Title: Ubiquinone biosynthesis protein (COQ9), Arabidopsis thaliana

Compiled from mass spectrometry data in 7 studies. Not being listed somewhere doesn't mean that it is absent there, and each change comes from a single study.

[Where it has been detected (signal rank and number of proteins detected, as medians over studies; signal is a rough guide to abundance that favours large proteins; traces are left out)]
* seed  no. 820 of 4600 (2 studies, 640 to 1000)
* mature pollen  no. 850 of 3700 (1 study)
* leaf  no. 2500 of 3700 (1 study)
* shoot  no. 2600 of 3700 (1 study)

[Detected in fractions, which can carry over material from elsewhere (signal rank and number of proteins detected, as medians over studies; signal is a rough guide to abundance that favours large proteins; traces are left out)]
* seed, polysomes  no. 670 of 5300 (1 study)
* seed, monosomes  no. 1300 of 6300 (1 study)
* cell suspension culture, soluble fraction  no. 1500 of 6000 (1 study)

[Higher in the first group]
* imbibed (48 h) vs after-ripened seeds, monosomal fraction, in seeds of Arabidopsis thaliana accession Cvi-0: 2.2-fold (n=3)
* Cvi-0 vs Col-0, imbibed seeds, monosomal fraction, in seeds of Arabidopsis thaliana accession Cvi-0 vs seeds of Arabidopsis thaliana accession Col-0: 2.5-fold (n=3)
* Cvi-0 vs Col-0, imbibed seeds, polysomal fraction, in seeds of Arabidopsis thaliana accession Cvi-0 vs seeds of Arabidopsis thaliana accession Col-0: 3.8-fold (n=3)

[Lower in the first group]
* imbibed (48 h) vs freshly harvested seeds, polysomal fraction, in seeds of Arabidopsis thaliana accession Col-0: 2.9-fold (n=3)